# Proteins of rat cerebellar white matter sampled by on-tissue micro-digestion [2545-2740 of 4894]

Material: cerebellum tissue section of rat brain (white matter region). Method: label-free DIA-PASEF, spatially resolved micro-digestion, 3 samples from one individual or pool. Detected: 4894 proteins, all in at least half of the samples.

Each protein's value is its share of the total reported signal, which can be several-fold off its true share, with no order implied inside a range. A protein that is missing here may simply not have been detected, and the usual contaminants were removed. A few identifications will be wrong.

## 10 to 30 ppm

| gene | protein name |
| --- | --- |
| Abcb7 | Iron-sulfur clusters transporter ABCB7, mitochondrial |
| Abhd6 | Monoacylglycerol lipase ABHD6 |
| Actr10 | Actin-related protein 10 |
| Adcy9 | Adenylate cyclase type 9 |
| Adgrl3 | Adhesion G protein-coupled receptor L3 |
| Ago2 | Protein argonaute-2 |
| Akap1 | A-kinase anchor protein 1, mitochondrial |
| Ankrd13a | Ankyrin repeat domain 13a |
| Anp32e | Acidic leucine-rich nuclear phosphoprotein 32 family member E |
| Apba1 | Amyloid-beta A4 precursor protein-binding family A member 1 |
| Apba2 | Amyloid-beta A4 precursor protein-binding family A member 2 |
| Apeh | Acylamino-acid-releasing enzyme |
| Aqr | RNA helicase aquarius |
| Arfgap2 | ADP-ribosylation factor GTPase-activating protein 2 |
| Arfip1 | Arfaptin-1 |
| Arhgap21 | Rho GTPase activating protein 21 |
| Arhgap5 | Rho GTPase-activating protein 5 |
| Asl | Argininosuccinate lyase |
| Asph | Aspartyl/asparaginyl beta-hydroxylase |
| Avl9 | AVL9 cell migration associated |
| Bag3 | BAG family molecular chaperone regulator 3 |
| Bcar1 | Breast cancer anti-estrogen resistance protein 1 |
| Brd4 | Bromodomain containing 4 |
| Bzw2 | eIF5-mimic protein 1 |
| C2cd2l | RCG58016 |
| Cacna1e | Voltage-dependent R-type calcium channel subunit alpha-1E |
| Camsap2 | Calmodulin-regulated spectrin-associated protein 2 |
| Cavin1 | Caveolae-associated protein 1 |
| Ccdc47 | PAT complex subunit CCDC47 |
| Ccm2 | CCM2 scaffold protein |
| Cd2ap | CD2-associated protein |
| Cdk16 | Cyclin-dependent kinase 16 |
| Celf1 | CUGBP Elav-like family member 1 |
| Celf2 | CUGBP Elav-like family member 2 |
| Chn1 | N-chimaerin |
| Clcn6 | Chloride channel protein |
| Clip1 | CAP-Gly domain-containing linker protein 1 |
| Clvs1 | Clavesin-1 |
| Clvs2 | Clavesin-2 |
| Commd3 | COMM domain-containing protein 3 |
| Coro6 | Coronin-6 |
| Cpeb3 | Cytoplasmic polyadenylation element binding protein 3 |
| Creb1 | Cyclic AMP-responsive element-binding protein 1 |
| Csnk1g3 | Casein kinase I isoform gamma-3 |
| Dab2ip | Disabled homolog 2-interacting protein |
| Dcun1d1 | DCN1-like protein |
| Ddx23 | Probable ATP-dependent RNA helicase DDX23 |
| Dglucy | D-glutamate cyclase |
| Dnah1 | Dynein axonemal heavy chain 1 |
| Dnah9 | Dynein, axonemal, heavy chain 9 |
| Dock4 | Dedicator of cytokinesis protein 4 |
| Eif2s1 | Eukaryotic translation initiation factor 2 subunit 1 |
| Eif3l | Eukaryotic translation initiation factor 3 subunit L |
| Eny2 | Transcription and mRNA export factor ENY2 |
| Ephb2 | receptor protein-tyrosine kinase |
| Epn2 | Epsin-2 |
| Erlec1 | Endoplasmic reticulum lectin |
| Etl4 | Enhancer trap locus 4 |
| Evl | Ena/VASP-like protein |
| Fam114a2 | Family with sequence similarity 114, member A2 |
| Fam120b | Constitutive coactivator of peroxisome proliferator-activated receptor gamma |
| Fam169a | Family with sequence similarity 169, member A |
| Fam241b | Family with sequence similarity 241 member B |
| Fat2 | Protocadherin Fat 2 |
| Fbxl15 | F-box/LRR-repeat protein 15 |
| Fbxo2 | F-box protein 2 |
| Flnc | Filamin-C |
| Fmnl1 | Formin-like 1 |
| Fn1 | Fibronectin |
| Fn3k | protein-ribulosamine 3-kinase |
| Fxyd7 | FXYD domain-containing ion transport regulator 7 |
| G3bp1 | Ras GTPase-activating protein-binding protein 1 |
| Gab1 | Growth factor receptor bound protein 2-associated protein 1 (Predicted), isoform CRA_a |
| Gabrg2 | Gamma-aminobutyric acid receptor subunit gamma-2 |
| Gale | UDP-glucose 4-epimerase |
| Gga3 | ADP-ribosylation factor-binding protein GGA3 |
| Ggct | Gamma-glutamylcyclotransferase |
| Gnl3l |  |
| Gpx1 | Glutathione peroxidase 1 |
| Gstk1 | Glutathione S-transferase kappa 1 |
| Hmgn5 | High mobility group nucleosome-binding domain-containing protein 5 |
| Hnrnpdl | Heterogeneous nuclear ribonucleoprotein D-like |
| Ide | Insulin-degrading enzyme |
| Ik | Protein Red |
| Inpp5k | Inositol polyphosphate-5-phosphatase K |
| Kcnc1 | Voltage-gated potassium channel KCNC1 |
| Kctd8 | Potassium channel tetramerisation domain containing 8 (Predicted) |
| Kifbp | KIF-binding protein |
| Lgi2 | Leucine-rich repeat LGI family, member 2 |
| Lmbrd2 | Similar to RIKEN cDNA 9930036E21 gene (Predicted) |
| Lrpap1 | Alpha-2-macroglobulin receptor-associated protein |
| Lrrfip1 | Similar to FLI-LRR associated protein-1, isoform CRA_a |
| Lyn | Tyrosine-protein kinase Lyn |
| Lyrm7 | Complex III assembly factor LYRM7 |
| Magi2 | Membrane-associated guanylate kinase, WW and PDZ domain-containing protein 2 |
| Man2c1 | Alpha-mannosidase 2C1 |
| Map2k7 | Dual specificity mitogen-activated protein kinase kinase 7 |
| Micu3 | Calcium uptake protein 3, mitochondrial |
| Mlf2 | Myeloid leukemia factor 2 |
| Mlycd | Malonyl-CoA decarboxylase, mitochondrial |
| Mogs | Mannosyl-oligosaccharide glucosidase |
| Mrpl45 | Large ribosomal subunit protein mL45 |
| Mrps26 | Small ribosomal subunit protein mS26 |
| Mrps34 | Mitochondrial ribosomal protein S34 (Predicted), isoform CRA_a |
| Mta2 | Metastasis-associated gene family, member 2 |
| Mtarc2 | Mitochondrial amidoxime reducing component 2 |
| Mtfp1 | Mitochondrial fission process protein 1 |
| Mtmr1 | phosphatidylinositol-3,5-bisphosphate 3-phosphatase |
| Mtss1 | MTSS I-BAR domain containing 1 |
| Ncbp2as2 | NCBP2 antisense 2 (head to head) |
| Ndel1 | Nuclear distribution protein nudE-like 1 |
| Ndufaf4 | NADH dehydrogenase [ubiquinone] 1 alpha subcomplex assembly factor 4 |
| Ndufaf7 | Protein arginine methyltransferase NDUFAF7, mitochondrial |
| Nek7 | Serine/threonine-protein kinase Nek7 |
| Nfix | Nuclear factor 1 |
| Nid1 | Nidogen 1 |
| Nmt2 | Glycylpeptide N-tetradecanoyltransferase |
| Nop56 | Nucleolar protein 56 |
| Nrdc | Nardilysin |
| Ntpcr | Nucleoside-triphosphatase, cancer-related |
| Nup214 | Nucleoporin 214 |
| P2rx7 | P2X purinoceptor 7 |
| P33monox | Putative monooxygenase p33MONOX |
| Papss1 | Bifunctional 3'-phosphoadenosine 5'-phosphosulfate synthase 1 |
| Pars2 | Probable proline--tRNA ligase, mitochondrial |
| Pbxip1 | Pre-B-cell leukemia transcription factor-interacting protein 1 |
| Pcdhgc5 |  |
| Pdk1 | [Pyruvate dehydrogenase (acetyl-transferring)] kinase isozyme 1, mitochondrial |
| Pdp1 | [Pyruvate dehydrogenase [acetyl-transferring]]-phosphatase 1, mitochondrial |
| Pdpr | Pyruvate dehydrogenase phosphatase regulatory subunit, mitochondrial |
| Pex19 | Peroxisomal biogenesis factor 19 |
| Pex5 | Peroxisomal targeting signal 1 receptor |
| Pgam5 | Serine/threonine-protein phosphatase PGAM5, mitochondrial |
| Pgm2l1 | RCG40012, isoform CRA_a |
| Pik3r4 | Phosphoinositide 3-kinase regulatory subunit 4 |
| Pir | Pirin |
| Plcl2 | Phosphoinositide phospholipase C |
| Plekho2 | Pleckstrin homology domain containing O2 |
| Pnn | Pinin |
| Ppp2r5a | Serine/threonine-protein phosphatase 2A 56 kDa regulatory subunit |
| Prnp | Major prion protein |
| Prpf3 | Pre-mRNA processing factor 3 |
| Prpf6 | Pre-mRNA-processing factor 6 |
| Prrc2a | Protein PRRC2A |
| Psma3 | Proteasome subunit alpha type-3 |
| Psme2 | Proteasome activator complex subunit 2 |
| Ptpre | Receptor-type tyrosine-protein phosphatase epsilon |
| Rab13 | Ras-related protein Rab-13 |
| Rab4b | Ras-related protein Rab-4B |
| Rap2b | Ras-related protein Rap-2b |
| Rbmx | RNA-binding motif protein, X chromosome |
| Reep2 | Receptor expression-enhancing protein |
| RGD1309307_predicted | Similar to HCDI protein (Predicted), isoform CRA_c |
| RGD1311907_predicted | Selenoprotein O |
| Rpl14 | Large ribosomal subunit protein eL14 |
| Rps6ka2 | non-specific serine/threonine protein kinase |
| Sae1 | SUMO-activating enzyme subunit 1 |
| Sec11c | Signal peptidase complex catalytic subunit SEC11C |
| Serpinb6a | Serpin B6 |
| Shank3 | SH3 and multiple ankyrin repeat domains protein 3 |
| Shroom2 | Protein Shroom2 |
| Sirpa | Tyrosine-protein phosphatase non-receptor type substrate 1 |
| Slc25a10 | Mitochondrial dicarboxylate carrier |
| Slc25a24 | Mitochondrial adenyl nucleotide antiporter SLC25A24 |
| Smc1a | Structural maintenance of chromosomes protein 1A |
| Snx17 | Sorting nexin-17 |
| Son | SON DNA and RNA binding protein |
| Sorbs3 | Vinexin |
| Spart | Spartin |
| Srsf4 | Similar to Sfrs4 protein (Predicted) |
| Stac2 |  |
| Stk38l | non-specific serine/threonine protein kinase |
| Stk39 | STE20/SPS1-related proline-alanine-rich protein kinase |
| Strip1 | Striatin-interacting protein 1 |
| Syngap1 | Ras/Rap GTPase-activating protein SynGAP |
| Synj2bp | Synaptojanin-2-binding protein |
| Taco1 | Translational activator of cytochrome c oxidase 1 |
| Tars1 | Threonine--tRNA ligase 1, cytoplasmic |
| Tgm2 | Protein-glutamine gamma-glutamyltransferase 2 |
| Timm44 | Mitochondrial import inner membrane translocase subunit TIM44 |
| Tmed4 | Transmembrane emp24 protein transport domain containing 4 (Predicted), isoform CRA_b |
| Tra2a | Transformer 2 alpha |
| Tusc2 | RCG25747 |
| Ube3c | Ubiquitin-protein ligase E3C |
| Uprt | Uracil phosphoribosyltransferase homolog |
| Urod | Uroporphyrinogen decarboxylase |
| Usp47 | Ubiquitin carboxyl-terminal hydrolase 47 |
| Usp54 | Ubiquitin carboxyl-terminal hydrolase 54 |
| Vgf | Neurosecretory protein VGF |
| Vmp1 | Vacuole membrane protein 1 |
| Wdr13 | WD repeat-containing protein 13 |
| Wdr37 | WD repeat-containing protein 37 |
| Zbtb18 | Zinc finger and BTB domain-containing protein 18 |
| Zdhhc5 | Palmitoyltransferase ZDHHC5 |
| Zfp512 | Zinc finger protein 512 |
| Zmpste24 | CAAX prenyl protease |